TG 16:0_35:2

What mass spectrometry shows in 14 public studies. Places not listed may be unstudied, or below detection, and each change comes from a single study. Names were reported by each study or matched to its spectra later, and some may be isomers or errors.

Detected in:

- blood plasma (Homo sapiens); 4 studies
- blood serum (Bos taurus); 1 study
- blood serum (Homo sapiens); 1 study
- adipose stem cells (Homo sapiens); 1 study
- umbilical cord blood plasma (Homo sapiens); 1 study
- MCF-7 cells (Homo sapiens); 1 study
- T-47D cells (Homo sapiens); 1 study
- feces (Homo sapiens); 1 study
- A549 cells (Homo sapiens); 1 study
- bone marrow-derived macrophages (Mus musculus); 1 study
- blood plasma (Mus musculus); 1 study
- liver (Mus musculus); 1 study

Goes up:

- plasma of mice bearing WM47 human melanoma xenografts; long-chain triglyceride ketogenic diet vs control diet: 2.2-fold (n=7)
- bone marrow-derived macrophages from male C57BL/6J mice; acetylated LDL preload vs untreated: 9.1-fold (n=4)
- bone marrow-derived macrophages from male C57BL/6J mice; TLR2 ligand (48 h) vs untreated: 2.2-fold (n=4)
- bone marrow-derived macrophages from male C57BL/6J mice; TLR3 ligand (48 h) vs untreated: 16-fold (n=4)
- bone marrow-derived macrophages from male C57BL/6J mice; TLR4 ligand (48 h) vs untreated: 22-fold (n=4); this study has 7 more such comparisons
- bone marrow-derived macrophages differentiated in culture from C57BL/6J mice; TLR3 ligand (24 h) vs untreated: 2.5-fold (n=4)
- bone marrow-derived macrophages differentiated in culture from C57BL/6J mice; TLR4 ligand (24 h) vs untreated: 1.8-fold (n=4)
- bone marrow-derived macrophages differentiated in culture from C57BL/6J mice; TLR2 ligand (48 h) vs untreated: 4.6-fold (n=4)
- bone marrow-derived macrophages differentiated in culture from C57BL/6J mice; TLR3 ligand (48 h) vs untreated: 9.5-fold (n=4); this study has 3 more such comparisons
- bone marrow-derived macrophages from C57BL/6J mice; TLR2 ligand (48 h) vs untreated, wild type: 6.4-fold (n=4)
- bone marrow-derived macrophages from C57BL/6J mice; TLR3 ligand (48 h) vs untreated, wild type: 8.1-fold (n=3)
- bone marrow-derived macrophages from C57BL/6J mice; TLR4 ligand (48 h) vs untreated, wild type: 13-fold (n=4)
- bone marrow-derived macrophages from C57BL/6J mice; TLR2 ligand (48 h) vs untreated, TRIF knockout: 5.8-fold (n=4); this study has 2 more such comparisons
- bone marrow-derived macrophages from C57BL/6J mice; TLR2 ligand (48 h) vs untreated: 5.6-fold (n=4)
- bone marrow-derived macrophages from C57BL/6J mice; TLR3 ligand (48 h) vs untreated: 19-fold (n=4)
- bone marrow-derived macrophages from C57BL/6J mice; TLR4 ligand (48 h) vs untreated: 13-fold (n=4)
- bone marrow-derived macrophages from C57BL/6J mice; TLR7 ligand (48 h) vs untreated: 23-fold (n=4); this study has 2 more such comparisons
- bone marrow-derived macrophages from C57BL/6J mice, wild-type; interferon-beta vs untreated: 1.6-fold (n=4)
- bone marrow-derived macrophages from C57BL/6J mice, wild-type; interferon-gamma vs untreated: 5-fold (n=4)
- bone marrow-derived macrophages from C57BL/6J mice, wild-type; TLR3 ligand vs untreated: 8.3-fold (n=4)
- bone marrow-derived macrophages from C57BL/6J mice, wild-type; TLR4 ligand vs untreated: 10-fold (n=4); this study has 4 more such comparisons
- human MCF-7 breast cancer cells; giredestrant (1 nM, 7 days) vs DMSO: 2-fold (n=4)
- human MCF-7 breast cancer cells; palbociclib (200 nM, 7 days) vs DMSO: 1.8-fold (n=4)
- human MCF-7 breast cancer cells; giredestrant plus palbociclib (7 days) vs DMSO: 3.4-fold (n=4)

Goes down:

- human T-47D breast cancer cells; giredestrant plus palbociclib (7 days) vs DMSO: 2.3-fold (n=4)